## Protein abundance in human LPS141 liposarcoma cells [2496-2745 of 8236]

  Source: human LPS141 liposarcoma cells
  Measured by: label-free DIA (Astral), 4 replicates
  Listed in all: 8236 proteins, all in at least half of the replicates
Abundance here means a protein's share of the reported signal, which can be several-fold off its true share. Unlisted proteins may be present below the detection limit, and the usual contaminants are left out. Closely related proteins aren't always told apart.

| rank | gene | description | abundance (ppm) | found in |
| --- | --- | --- | --- | --- |
| 2496 | UTRN | Utrophin | 44 | 4/4 |
| 2497 | NDUFA8 | NADH dehydrogenase [ubiquinone] 1 alpha subcomplex subunit 8 | 44 | 4/4 |
| 2498 | MRPL16 | Large ribosomal subunit protein uL16m | 44 | 4/4 |
| 2499 | AGAP2 | Arf-GAP with GTPase, ANK repeat and PH domain-containing protein 2 | 44 | 4/4 |
| 2500 | USP8 | Ubiquitin carboxyl-terminal hydrolase 8 | 44 | 4/4 |
| 2501 | SUN1 | SUN domain-containing protein 1 | 44 | 4/4 |
| 2502 | ATP13A1 | Endoplasmic reticulum transmembrane helix translocase | 44 | 4/4 |
| 2503 | HDAC3 | Histone deacetylase 3 | 43 | 4/4 |
| 2504 | DNAJC13 | DnaJ homolog subfamily C member 13 | 43 | 4/4 |
| 2505 | MIS18A | Protein Mis18-alpha | 43 | 4/4 |
| 2506 | HS2ST1 | Heparan sulfate 2-O-sulfotransferase 1 | 43 | 4/4 |
| 2507 | BAZ1A | Bromodomain adjacent to zinc finger domain protein 1A | 43 | 4/4 |
| 2508 | NDUFV3 | NADH dehydrogenase [ubiquinone] flavoprotein 3, mitochondrial | 43 | 4/4 |
| 2509 | GTF2A2 | Transcription initiation factor IIA subunit 2 | 43 | 4/4 |
| 2510 | POLR1C | DNA-directed RNA polymerases I and III subunit RPAC1 | 43 | 4/4 |
| 2511 | SMYD5 | Protein-lysine N-trimethyltransferase SMYD5 | 43 | 4/4 |
| 2512 | CDC42EP4 | Cdc42 effector protein 4 | 43 | 4/4 |
| 2513 | LSM1 | U6 snRNA-associated Sm-like protein LSm1 | 43 | 4/4 |
| 2514 | CRABP2 | Cellular retinoic acid-binding protein 2 | 43 | 4/4 |
| 2515 | MRPS35 | Small ribosomal subunit protein mS35 | 43 | 4/4 |
| 2516 | AP2A2 | AP-2 complex subunit alpha-2 | 43 | 4/4 |
| 2517 | HMGN2 | Non-histone chromosomal protein HMG-17 | 43 | 4/4 |
| 2518 | BTAF1 | TATA-binding protein-associated factor 172 | 43 | 4/4 |
| 2519 | MAD1L1 | Mitotic spindle assembly checkpoint protein MAD1 | 43 | 4/4 |
| 2520 | GTF3C4 | General transcription factor 3C polypeptide 4 | 43 | 4/4 |
| 2521 | COX6B1 | Cytochrome c oxidase subunit 6B1 | 43 | 4/4 |
| 2522 | GPHN | Gephyrin | 43 | 4/4 |
| 2523 | GRN | Progranulin | 43 | 4/4 |
| 2524 | KIFBP | KIF-binding protein | 43 | 4/4 |
| 2525 | RHOB | Rho-related GTP-binding protein RhoB | 43 | 4/4 |
| 2526 | KCTD15 | BTB/POZ domain-containing protein KCTD15 | 43 | 4/4 |
| 2527 | TELO2 | Telomere length regulation protein TEL2 homolog | 43 | 4/4 |
| 2528 | RAB3GAP1 | Rab3 GTPase-activating protein catalytic subunit | 43 | 4/4 |
| 2529 | NOP14 | Nucleolar protein 14 | 43 | 4/4 |
| 2530 | DNAJC5 | DnaJ homolog subfamily C member 5 | 43 | 4/4 |
| 2531 | ERI1 | 3'-5' exoribonuclease 1 | 43 | 4/4 |
| 2532 | SYNC | Syncoilin | 43 | 4/4 |
| 2533 | PEF1 | Peflin | 43 | 4/4 |
| 2534 | PWP2 | Periodic tryptophan protein 2 homolog | 43 | 4/4 |
| 2535 | RBM27 | RNA-binding protein 27 | 43 | 4/4 |
| 2536 | SLC25A32 | Solute carrier family 25 member 32 | 43 | 4/4 |
| 2537 | TRNT1 | CCA tRNA nucleotidyltransferase 1, mitochondrial | 43 | 4/4 |
| 2538 | RBM10 | RNA-binding protein 10 | 43 | 4/4 |
| 2539 | EPHX1 | Epoxide hydrolase 1 | 43 | 4/4 |
| 2540 | ITSN1 | Intersectin-1 | 43 | 4/4 |
| 2541 | LEMD2 | LEM domain-containing protein 2 | 43 | 4/4 |
| 2542 | MRPL24 | Large ribosomal subunit protein uL24m | 43 | 4/4 |
| 2543 | SCO1 | Protein SCO1 homolog, mitochondrial | 42 | 4/4 |
| 2544 | EPS15L1 | Epidermal growth factor receptor substrate 15-like 1 | 42 | 4/4 |
| 2545 | MYO1E | Unconventional myosin-Ie | 42 | 4/4 |
| 2546 | LARP4B | La-related protein 4B | 42 | 4/4 |
| 2547 | RBIS | Ribosomal biogenesis factor | 42 | 4/4 |
| 2548 | ZMAT2 | Zinc finger matrin-type protein 2 | 42 | 4/4 |
| 2549 | QDPR | Dihydropteridine reductase | 42 | 4/4 |
| 2550 | ARFIP1 | Arfaptin-1 | 42 | 4/4 |
| 2551 | FKRP | Ribitol 5-phosphate transferase FKRP | 42 | 4/4 |
| 2552 | SEC24D | Protein transport protein Sec24D | 42 | 4/4 |
| 2553 | MRPL49 | Large ribosomal subunit protein mL49 | 42 | 4/4 |
| 2554 | TUSC3 | Dolichyl-diphosphooligosaccharide--protein glycosyltransferase subunit TUSC3 | 42 | 4/4 |
| 2555 | PVR | Poliovirus receptor | 42 | 4/4 |
| 2556 | MAP2K4 | Dual specificity mitogen-activated protein kinase kinase 4 | 42 | 4/4 |
| 2557 | MRPL44 | Large ribosomal subunit protein mL44 | 42 | 4/4 |
| 2558 | MAIP1 | m-AAA protease-interacting protein 1, mitochondrial | 42 | 4/4 |
| 2559 | MCRIP1 | Mapk-regulated corepressor-interacting protein 1 | 42 | 4/4 |
| 2560 | SLK | STE20-like serine/threonine-protein kinase | 42 | 4/4 |
| 2561 | GTF3C5 | General transcription factor 3C polypeptide 5 | 42 | 4/4 |
| 2562 | TRIM16 | Tripartite motif-containing protein 16 | 42 | 4/4 |
| 2563 | NOL6 | Nucleolar protein 6 | 42 | 4/4 |
| 2564 | RNF40 | E3 ubiquitin-protein ligase BRE1B | 42 | 4/4 |
| 2565 | FKBP5 | Peptidyl-prolyl cis-trans isomerase FKBP5 | 42 | 4/4 |
| 2566 | PDS5A | Sister chromatid cohesion protein PDS5 homolog A | 42 | 4/4 |
| 2567 | RIOX2 | Ribosomal oxygenase 2 | 42 | 4/4 |
| 2568 | RASA1 | Ras GTPase-activating protein 1 | 42 | 4/4 |
| 2569 | MAN2A1 | Alpha-mannosidase 2 | 42 | 4/4 |
| 2570 | ZW10 | Centromere/kinetochore protein zw10 homolog | 42 | 4/4 |
| 2571 | CRNKL1 | Crooked neck-like protein 1 | 42 | 4/4 |
| 2572 | CSNK1D/CSNK1E | Casein kinase I isoform delta | 42 | 4/4 |
| 2573 | ALDOC | Fructose-bisphosphate aldolase C | 42 | 3/4 |
| 2574 | XPO7 | Exportin-7 | 42 | 4/4 |
| 2575 | FBXO28 | F-box only protein 28 | 42 | 4/4 |
| 2576 | TIMM21 | Mitochondrial import inner membrane translocase subunit Tim21 | 42 | 4/4 |
| 2577 | BSDC1 | BSD domain-containing protein 1 | 42 | 4/4 |
| 2578 | MLF2 | Myeloid leukemia factor 2 | 42 | 4/4 |
| 2579 | ENY2 | Transcription and mRNA export factor ENY2 | 42 | 4/4 |
| 2580 | LUC7L3 | Luc7-like protein 3 | 42 | 4/4 |
| 2581 | ADGRE5 | Adhesion G protein-coupled receptor E5 | 42 | 4/4 |
| 2582 | SCYL1 | N-terminal kinase-like protein | 42 | 4/4 |
| 2583 | HSPA13 | Heat shock 70 kDa protein 13 | 42 | 4/4 |
| 2584 | BAIAP2L1 | BAR/IMD domain-containing adapter protein 2-like 1 | 42 | 4/4 |
| 2585 | MMGT1 | ER membrane protein complex subunit 5 | 42 | 4/4 |
| 2586 | MECR | Enoyl-[acyl-carrier-protein] reductase, mitochondrial | 42 | 4/4 |
| 2587 | PGP | Glycerol-3-phosphate phosphatase | 42 | 4/4 |
| 2588 | AK3 | GTP:AMP phosphotransferase AK3, mitochondrial | 41 | 4/4 |
| 2589 | PUM1 | Pumilio homolog 1 | 41 | 4/4 |
| 2590 | LZTFL1 | Leucine zipper transcription factor-like protein 1 | 41 | 4/4 |
| 2591 | TRAPPC5 | Trafficking protein particle complex subunit 5 | 41 | 4/4 |
| 2592 | STRN | Striatin | 41 | 4/4 |
| 2593 | MRPS31 | Small ribosomal subunit protein mS31 | 41 | 4/4 |
| 2594 | LPCAT3 | Lysophospholipid acyltransferase 5 | 41 | 4/4 |
| 2595 | FUNDC2 | FUN14 domain-containing protein 2 | 41 | 4/4 |
| 2596 | NPC1 | NPC intracellular cholesterol transporter 1 | 41 | 4/4 |
| 2597 | HSPA4L | Heat shock 70 kDa protein 4L | 41 | 4/4 |
| 2598 | DCPS | m7GpppX diphosphatase | 41 | 4/4 |
| 2599 | TP53BP1 | TP53-binding protein 1 | 41 | 4/4 |
| 2600 | ZNF638 | Zinc finger protein 638 | 41 | 4/4 |
| 2601 | TXNRD2 | Thioredoxin reductase 2, mitochondrial | 41 | 4/4 |
| 2602 | PIGS | GPI-anchor transamidase component PIGS | 41 | 4/4 |
| 2603 | GOPC | Golgi-associated PDZ and coiled-coil motif-containing protein | 41 | 4/4 |
| 2604 | PPOX | Protoporphyrinogen oxidase | 41 | 4/4 |
| 2605 | NELFB | Negative elongation factor B | 41 | 4/4 |
| 2606 | GTF2E1 | General transcription factor IIE subunit 1 | 41 | 4/4 |
| 2607 | TOMM22 | Mitochondrial import receptor subunit TOM22 homolog | 41 | 4/4 |
| 2608 | ADAM10 | Disintegrin and metalloproteinase domain-containing protein 10 | 41 | 4/4 |
| 2609 | MTX1 | Metaxin-1 | 41 | 4/4 |
| 2610 | COL1A2 | Collagen alpha-2(I) chain | 41 | 4/4 |
| 2611 | IDH3G | Isocitrate dehydrogenase [NAD] subunit gamma, mitochondrial | 41 | 4/4 |
| 2612 | TTC27 | Tetratricopeptide repeat protein 27 | 41 | 4/4 |
| 2613 | DDX10 | Probable ATP-dependent RNA helicase DDX10 | 41 | 4/4 |
| 2614 | CCDC137 | Coiled-coil domain-containing protein 137 | 41 | 4/4 |
| 2615 | NDUFB6 | NADH dehydrogenase [ubiquinone] 1 beta subcomplex subunit 6 | 41 | 4/4 |
| 2616 | DDB2 | DNA damage-binding protein 2 | 41 | 4/4 |
| 2617 | NDUFB11 | NADH dehydrogenase [ubiquinone] 1 beta subcomplex subunit 11, mitochondrial | 41 | 4/4 |
| 2618 | COL12A1 | Collagen alpha-1(XII) chain | 41 | 4/4 |
| 2619 | TTI1 | TELO2-interacting protein 1 homolog | 41 | 4/4 |
| 2620 | DBI | Acyl-CoA-binding protein | 41 | 4/4 |
| 2621 | CDK11B | Cyclin-dependent kinase 11B | 41 | 4/4 |
| 2622 | SMARCA1 | SWI/SNF-related matrix-associated actin-dependent regulator of chromatin subfamily A member 1 | 41 | 4/4 |
| 2623 | THOC7 | THO complex subunit 7 | 41 | 4/4 |
| 2624 | ACOT9 | Acyl-coenzyme A thioesterase 9, mitochondrial | 41 | 4/4 |
| 2625 | GMDS | GDP-mannose 4,6 dehydratase | 41 | 4/4 |
| 2626 | PSIP1 | PC4 and SFRS1-interacting protein | 41 | 4/4 |
| 2627 | PPFIBP1 | Liprin-beta-1 | 41 | 4/4 |
| 2628 | VPS45 | Vacuolar protein sorting-associated protein 45 | 41 | 4/4 |
| 2629 | HPF1 | Histone PARylation factor 1 | 40 | 4/4 |
| 2630 | ELP3 | Elongator complex protein 3 | 40 | 4/4 |
| 2631 | PYGL | Glycogen phosphorylase, liver form | 40 | 4/4 |
| 2632 | LRRC57 | Leucine-rich repeat-containing protein 57 | 40 | 4/4 |
| 2633 | INTS3 | Integrator complex subunit 3 | 40 | 4/4 |
| 2634 | RUFY1 | RUN and FYVE domain-containing protein 1 | 40 | 4/4 |
| 2635 | TMX2 | Thioredoxin-related transmembrane protein 2 | 40 | 4/4 |
| 2636 | COASY | Bifunctional coenzyme A synthase | 40 | 4/4 |
| 2637 | CNPY3 | Protein canopy homolog 3 | 40 | 4/4 |
| 2638 | EHBP1 | EH domain-binding protein 1 | 40 | 4/4 |
| 2639 | SLC25A10 | Mitochondrial dicarboxylate carrier | 40 | 4/4 |
| 2640 | MAP7D3 | MAP7 domain-containing protein 3 | 40 | 4/4 |
| 2641 | CC2D1B | Coiled-coil and C2 domain-containing protein 1B | 40 | 4/4 |
| 2642 | BASP1 | Brain acid soluble protein 1 | 40 | 4/4 |
| 2643 | TUBGCP2 | Gamma-tubulin complex component 2 | 40 | 4/4 |
| 2644 | USP47 | Ubiquitin carboxyl-terminal hydrolase 47 | 40 | 4/4 |
| 2645 | MTX2 | Metaxin-2 | 40 | 4/4 |
| 2646 | YME1L1 | ATP-dependent zinc metalloprotease YME1L1 | 40 | 4/4 |
| 2647 | ACTR10 | Actin-related protein 10 | 40 | 4/4 |
| 2648 | TSG101 | Tumor susceptibility gene 101 protein | 40 | 4/4 |
| 2649 | KIFC1 | Kinesin-like protein KIFC1 | 40 | 4/4 |
| 2650 | MCUR1 | Mitochondrial calcium uniporter regulator 1 | 40 | 4/4 |
| 2651 | GALNT11 | Polypeptide N-acetylgalactosaminyltransferase 11 | 40 | 4/4 |
| 2652 | OGFOD1 | Prolyl 3-hydroxylase OGFOD1 | 40 | 4/4 |
| 2653 | SEC24B | Protein transport protein Sec24B | 40 | 4/4 |
| 2654 | RIF1 | Telomere-associated protein RIF1 | 40 | 4/4 |
| 2655 | DNAAF5 | Dynein axonemal assembly factor 5 | 40 | 4/4 |
| 2656 | GPRC5A | Retinoic acid-induced protein 3 | 40 | 4/4 |
| 2657 | SPOUT1 | 28S rRNA (uridine-N(3))-methyltransferase | 40 | 4/4 |
| 2658 | TP53RK | EKC/KEOPS complex subunit TP53RK | 40 | 4/4 |
| 2659 | RBM12B | RNA-binding protein 12B | 40 | 4/4 |
| 2660 | CKS2 | Cyclin-dependent kinases regulatory subunit 2 | 40 | 4/4 |
| 2661 | NFU1 | NFU1 iron-sulfur cluster scaffold homolog, mitochondrial | 40 | 4/4 |
| 2662 | DBR1 | Lariat debranching enzyme | 40 | 4/4 |
| 2663 | SLC20A1 | Sodium-dependent phosphate transporter 1 | 40 | 4/4 |
| 2664 | LAMTOR3 | Ragulator complex protein LAMTOR3 | 40 | 4/4 |
| 2665 | NDUFB5 | NADH dehydrogenase [ubiquinone] 1 beta subcomplex subunit 5, mitochondrial | 40 | 4/4 |
| 2666 | CRACR2A | EF-hand calcium-binding domain-containing protein 4B | 39 | 4/4 |
| 2667 | TBC1D5 | TBC1 domain family member 5 | 39 | 4/4 |
| 2668 | EBP | 3-beta-hydroxysteroid-Delta(8),Delta(7)-isomerase | 39 | 4/4 |
| 2669 | PTPN2 | Tyrosine-protein phosphatase non-receptor type 2 | 39 | 4/4 |
| 2670 | VAMP8 | Vesicle-associated membrane protein 8 | 39 | 4/4 |
| 2671 | DYNLT3 | Dynein light chain Tctex-type 3 | 39 | 4/4 |
| 2672 | FAR1 | Fatty acyl-CoA reductase 1 | 39 | 4/4 |
| 2673 | ASMTL | Probable bifunctional dTTP/UTP pyrophosphatase/methyltransferase protein | 39 | 4/4 |
| 2674 | FLOT2 | Flotillin-2 | 39 | 4/4 |
| 2675 | CD55 | Complement decay-accelerating factor | 39 | 4/4 |
| 2676 | TP53I11 | Tumor protein p53-inducible protein 11 | 39 | 4/4 |
| 2677 | OSBPL11 | Oxysterol-binding protein-related protein 11 | 39 | 4/4 |
| 2678 | RNF113A | E3 ubiquitin-protein ligase RNF113A | 39 | 4/4 |
| 2679 | TMEM41A | Transmembrane protein 41A | 39 | 4/4 |
| 2680 | SRI | Sorcin | 39 | 4/4 |
| 2681 | GYS1 | Glycogen [starch] synthase, muscle | 39 | 4/4 |
| 2682 | NFKBIA | NF-kappa-B inhibitor alpha | 39 | 4/4 |
| 2683 | RBM5 | RNA-binding protein 5 | 39 | 4/4 |
| 2684 | DDX50 | ATP-dependent RNA helicase DDX50 | 39 | 4/4 |
| 2685 | IFT27 | Intraflagellar transport protein 27 homolog | 39 | 4/4 |
| 2686 | SMAP1 | Stromal membrane-associated protein 1 | 39 | 4/4 |
| 2687 | FTH1 | Ferritin heavy chain | 39 | 4/4 |
| 2688 | PTK2 | Focal adhesion kinase 1 | 39 | 4/4 |
| 2689 | MRPS16 | Small ribosomal subunit protein bS16m | 39 | 4/4 |
| 2690 | NCSTN | Nicastrin | 39 | 4/4 |
| 2691 | DALRD3 | DALR anticodon-binding domain-containing protein 3 | 39 | 3/4 |
| 2692 | LTN1 | E3 ubiquitin-protein ligase listerin | 39 | 4/4 |
| 2693 | EXOSC8 | Exosome complex component RRP43 | 39 | 4/4 |
| 2694 | EXOSC6 | Exosome complex component MTR3 | 39 | 4/4 |
| 2695 | PTCD3 | Small ribosomal subunit protein mS39 | 39 | 4/4 |
| 2696 | TIA1 | Cytotoxic granule associated RNA binding protein TIA1 | 39 | 4/4 |
| 2697 | URI1 | Unconventional prefoldin RPB5 interactor 1 | 39 | 4/4 |
| 2698 | SNX8 | Sorting nexin-8 | 39 | 4/4 |
| 2699 | NPTN | Neuroplastin | 39 | 4/4 |
| 2700 | SMIM12 | Small integral membrane protein 12 | 39 | 4/4 |
| 2701 | MRPL14 | Large ribosomal subunit protein uL14m | 39 | 4/4 |
| 2702 | MRPL37 | Large ribosomal subunit protein mL37 | 39 | 4/4 |
| 2703 | SPTLC2 | Serine palmitoyltransferase 2 | 39 | 4/4 |
| 2704 | AAMP | Angio-associated migratory cell protein | 39 | 4/4 |
| 2705 | DCAF13 | DDB1- and CUL4-associated factor 13 | 39 | 4/4 |
| 2706 | CRLF3 | Cytokine receptor-like factor 3 | 39 | 4/4 |
| 2707 | ACACA | Acetyl-CoA carboxylase 1 | 39 | 4/4 |
| 2708 | TLR3 | Toll-like receptor 3 | 39 | 4/4 |
| 2709 | APOOL | MICOS complex subunit MIC27 | 39 | 4/4 |
| 2710 | KAT7 | Histone acetyltransferase KAT7 | 39 | 4/4 |
| 2711 | ATP2B1 | Plasma membrane calcium-transporting ATPase 1 | 39 | 4/4 |
| 2712 | DDAH1 | N(G),N(G)-dimethylarginine dimethylaminohydrolase 1 | 39 | 4/4 |
| 2713 | DBT | Lipoamide acyltransferase component of branched-chain alpha-keto acid dehydrogenase complex, mitochondrial | 39 | 4/4 |
| 2714 | EMC8 | ER membrane protein complex subunit 8 | 39 | 4/4 |
| 2715 | NTMT1 | N-terminal Xaa-Pro-Lys N-methyltransferase 1 | 38 | 4/4 |
| 2716 | PRCP | Lysosomal Pro-X carboxypeptidase | 38 | 4/4 |
| 2717 | IRF2BP2 | Interferon regulatory factor 2-binding protein 2 | 38 | 4/4 |
| 2718 | COPS7B | COP9 signalosome complex subunit 7b | 38 | 4/4 |
| 2719 | SPAG5 | Sperm-associated antigen 5 | 38 | 4/4 |
| 2720 | GTPBP1 | GTP-binding protein 1 | 38 | 4/4 |
| 2721 | MRPL17 | Large ribosomal subunit protein bL17m | 38 | 4/4 |
| 2722 | AAR2 | Protein AAR2 homolog | 38 | 4/4 |
| 2723 | VPS26B | Vacuolar protein sorting-associated protein 26B | 38 | 4/4 |
| 2724 | SPC25 | Kinetochore protein Spc25 | 38 | 4/4 |
| 2725 | QTRT1 | Queuine tRNA-ribosyltransferase catalytic subunit 1 | 38 | 4/4 |
| 2726 | NLN | Neurolysin, mitochondrial | 38 | 4/4 |
| 2727 | GNPNAT1 | Glucosamine 6-phosphate N-acetyltransferase | 38 | 4/4 |
| 2728 | STX5 | Syntaxin-5 | 38 | 4/4 |
| 2729 | CYB561D2 | Transmembrane reductase CYB561D2 | 38 | 4/4 |
| 2730 | PANK4 | 4'-phosphopantetheine phosphatase | 38 | 4/4 |
| 2731 | ANAPC7 | Anaphase-promoting complex subunit 7 | 38 | 4/4 |
| 2732 | DYNLRB1 | Dynein light chain roadblock-type 1 | 38 | 3/4 |
| 2733 | ACBD3 | Golgi resident protein GCP60 | 38 | 4/4 |
| 2734 | ACOX1 | Peroxisomal acyl-coenzyme A oxidase 1 | 38 | 4/4 |
| 2735 | ACAA1 | 3-ketoacyl-CoA thiolase, peroxisomal | 38 | 4/4 |
| 2736 | TPBG | Trophoblast glycoprotein | 38 | 4/4 |
| 2737 | OC90 | Otoconin-90 | 38 | 3/4 |
| 2738 | FAM32A | Protein FAM32A | 38 | 4/4 |
| 2739 | UBR1 | E3 ubiquitin-protein ligase UBR1 | 38 | 4/4 |
| 2740 | NDUFV1 | NADH dehydrogenase [ubiquinone] flavoprotein 1, mitochondrial | 38 | 4/4 |
| 2741 | GCSH | Glycine cleavage system H protein, mitochondrial | 38 | 4/4 |
| 2742 | CCDC25 | Coiled-coil domain-containing protein 25 | 38 | 4/4 |
| 2743 | NELFCD | Negative elongation factor C/D | 38 | 4/4 |
| 2744 | SEL1L | Protein sel-1 homolog 1 | 38 | 4/4 |
| 2745 | CSTF2T | Cleavage stimulation factor subunit 2 tau variant | 38 | 4/4 |